Homo sapiens HPCA, Neuron-specific calcium-binding protein hippocalcin

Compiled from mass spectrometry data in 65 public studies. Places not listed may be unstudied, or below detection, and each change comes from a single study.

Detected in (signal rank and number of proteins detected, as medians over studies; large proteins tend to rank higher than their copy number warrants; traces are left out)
  substantia nigra [rank 260 of 3200 (4 studies, 200 to 2900)]
  white matter [rank 300 of 3100 (4 studies, 270 to 1400)]
  temporal lobe [rank 430 of 3800 (1 study)]
  brain [rank 580 of 5100 (3 studies, 540 to 1100)]
  parietal cortex [rank 500 of 3700 (1 study)]
  hippocampus [rank 550 of 4100 (4 studies, 99 to 1700)]
  occipital cortex [rank 580 of 3800 (1 study)]
  dentate gyrus [rank 670 of 4900 (1 study)]
  iPSC-derived neural stem cells (Homo sapiens with Zika virus) [rank 370 of 1500 (1 study)]
  cerebral cortex [rank 880 of 5500 (5 studies, 300 to 2400)]
  frontal cortex [rank 760 of 3900 (4 studies, 450 to 930)]
  iPSC-derived neural stem cells (Homo sapiens with Dengue virus) [rank 490 of 1500 (1 study)]
  ovary [rank 650 of 2300 (1 study)]
  iPSC-derived neural stem cells [rank 540 of 1500 (1 study)]
  COR-L24 cells [rank 1300 of 8500 (1 study)]
  BE(2)-C cells [rank 1200 of 7400 (1 study)]
  premotor cortex [rank 890 of 3700 (1 study)]
  temporal cortex [rank 1100 of 4800 (2 studies, 350 to 1800)]
  medulla oblongata [rank 880 of 2900 (1 study)]
  adrenal gland [rank 970 of 3600 (1 study)]
  retina [rank 1100 of 4100 (2 studies, 790 to 1400)]
  endometrium [rank 1200 of 4000 (1 study)]
  CA1 region of hippocampus [rank 1300 of 5300 (1 study)]
  appendix [rank 910 of 2000 (1 study)]
  high-grade glioma [rank 1400 of 4600 (1 study)]
  glioblastoma tumor [rank 1200 of 3100 (1 study)]
  induced neurons [rank 1700 of 5900 (3 studies, 1600 to 6000)]
  dorsolateral prefrontal cortex [rank 1300 of 2800 (1 study)]
  786-O cells [rank 1100 of 1600 (1 study)]
  SEM cells [rank 2600 of 8100 (1 study)]
  anus [rank 1400 of 2600 (1 study)]
  entorhinal cortex [rank 2100 of 4800 (1 study)]
  medulloblastoma [rank 2800 of 8200 (1 study)]
  medulloblastoma tumor [rank 2900 of 8300 (1 study)]
  fibroblasts (Homo sapiens with human cytomegalovirus) [rank 2700 of 6600 (1 study)]
  prostate [rank 1800 of 2500 (1 study)]
  OCI cells [rank 1900 of 2900 (1 study)]
  olfactory bulb [rank 1900 of 2700 (1 study)]
  prefrontal cortex [rank 2600 of 5000 (2 studies, 960 to 4200)]
  perirhinal cortex [rank 2600 of 4900 (1 study)]
  coronary artery smooth muscle cells [rank 2300 of 3400 (1 study)]
  KCNR cells [rank 3900 of 8700 (1 study)]
  pheochromocytoma cells [rank 2500 of 3600 (1 study)]
  HFFF-TERT fibroblasts (Homo sapiens with human cytomegalovirus) [rank 3200 of 5800 (1 study)]
  cerebral organoids [rank 3200 of 5400 (1 study)]
  cortical organoids [rank 3700 of 6100 (1 study)]
  pluripotent stem cells [rank 3700 of 5600 (1 study)]
  iPSC-derived neurons [rank 4600 of 7400 (2 studies, 3700 to 5400)]
  Merkel cell carcinoma xenograft tumor (Homo sapiens with Mus musculus) [rank 5700 of 11000 (1 study)]
  MAST109 cells [rank 5500 of 8700 (1 study)]

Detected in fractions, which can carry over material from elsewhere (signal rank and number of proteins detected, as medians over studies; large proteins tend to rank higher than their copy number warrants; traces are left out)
  frontal cortex, extracellular matrix [rank 180 of 900 (1 study)]
  hippocampus, lysis buffer extract [rank 570 of 4300 (1 study)]
  hippocampus, RIPA buffer extract [rank 600 of 4200 (1 study)]
  substantia nigra, neuromelanin granules [rank 480 of 1800 (1 study)]
  MDA-MB-231 cells, extracellular vesicles [rank 570 of 2000 (1 study)]

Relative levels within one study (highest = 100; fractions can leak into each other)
  pleura cancer cell lines 100, kidney cancer cell lines 85, central nervous system cancer cell lines 66, thyroid cancer cells 65, down to soft tissue cancer cell lines 12
  COR-L24 cells 100

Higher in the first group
  doxycycline-induced EWSR1-ERG knockdown vs untreated, in human CHLA-25 Ewing sarcoma cells with doxycycline-inducible EWSR1-ERG shRNA: 3.7x (n=3)
  cortical organoids (IDMA medium) vs undifferentiated iPSCs, in 10-week cortical organoids differentiated from human induced pluripotent stem cells vs human induced pluripotent stem cells (UCLiOO017-A-1 line): quantified only in IDMA organoid (n=3)
  doxycycline-induced EWSR1-ERG knockdown vs untreated, in human EW-3 Ewing sarcoma cells with doxycycline-inducible EWSR1-ERG shRNA: 3.9x (n=3)
  SMARCA4 knockdown vs control, in human HDMB03 Group 3 medulloblastoma cells: 1.6x (n=4)
  day 1 vs day 0 of neuronal differentiation, in H9 human embryonic stem cells differentiating into induced neurons by NGN2 induction: 2x (n=2)
  day 2 vs day 0 of neuronal differentiation, in H9 human embryonic stem cells differentiating into induced neurons by NGN2 induction: 3.7x (n=2)
  day 4 vs day 0 of neuronal differentiation, in H9 human embryonic stem cells differentiating into induced neurons by NGN2 induction: 6.8x (n=2)
  day 6 vs day 0 of neuronal differentiation, in H9 human embryonic stem cells differentiating into induced neurons by NGN2 induction: 17x (n=2); this study has 3 more such comparisons
  day 7 of neuronal induction vs undifferentiated iPSCs, in human iPSC-derived cells carrying doxycycline-inducible NGN2, cultured feeder-free: quantified only in Day 7 neurons (n=3)
  day 14 of neuronal induction vs undifferentiated iPSCs, in human iPSC-derived cells carrying doxycycline-inducible NGN2, cultured feeder-free: quantified only in Day 14 neurons (n=3)
  day 3 of neuronal differentiation vs undifferentiated iPSCs, in human KOLF2.1J iPSCs differentiated into neurons in culture: 7.1x (n=5)
  day 7 of neuronal differentiation vs undifferentiated iPSCs, in human KOLF2.1J iPSCs differentiated into neurons in culture: 14x (n=5)
  day 10 of neuronal differentiation vs undifferentiated iPSCs, in human KOLF2.1J iPSCs differentiated into neurons in culture: 16x (n=5)
  day 14 of neuronal differentiation vs undifferentiated iPSCs, in human KOLF2.1J iPSCs differentiated into neurons in culture: 14x (n=5); this study has 2 more such comparisons
  MYLIP knockdown vs non-targeting control, in lysosomes isolated by Lyso-IP from human K562 CRISPRi cells (total lysosomal extract): 2x (n=3)
  prostratin vs untreated, in human U1 promonocytic cells latently infected with HIV-1: 2.1x (n=3)
  DON vs untreated, in human U937 promonocytic cells: 1.6x (n=3)

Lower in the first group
  cerebral amyloid angiopathy vs non-demented controls (Braak 0-3), in frontal cortex tissue homogenates from human donors: 1.5x (n=5)
  ATG12 knockout vs wild type, in day-12 induced neurons derived from human H9 embryonic stem cells: 1.5x (n=3)
  etoposide-resistant WERI-ETOR vs parental WERI-RB1, in human WERI-RB1 retinoblastoma cells: 1.7x (n=5)
  MS chronic inactive lesion vs control white matter, in laser-microdissected formalin-fixed post-mortem human brain tissue: 5.2x (n=3)

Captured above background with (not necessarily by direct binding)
  wild-type Sec61b pull-down vs control pull-down, in Sec61b pull-downs from human HEK293 cells: 6.7x (n=2)
  wild-type Sec61b pull-down with ER stress-inducing drug vs control pull-down, in Sec61b pull-downs from human HEK293 cells: 4.5x (n=2)

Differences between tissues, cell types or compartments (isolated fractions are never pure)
  density fraction 4 (endo-lysosomal-enriched EVs) vs fraction 1 (plasma membrane-enriched EVs), in extracellular vesicles isolated by density gradient from postmortem brain tissue of individuals with Alzheimer's disease: 1.5x lower (n=8)
  density fraction 8 vs fraction 1, in extracellular vesicles isolated by density gradient from postmortem brain tissue of individuals with Alzheimer's disease: 3x lower (n=5)
  isolated cerebral vessels vs bulk cortical tissue, in cortical brain tissue of healthy adult humans: 2.2x lower (n=4)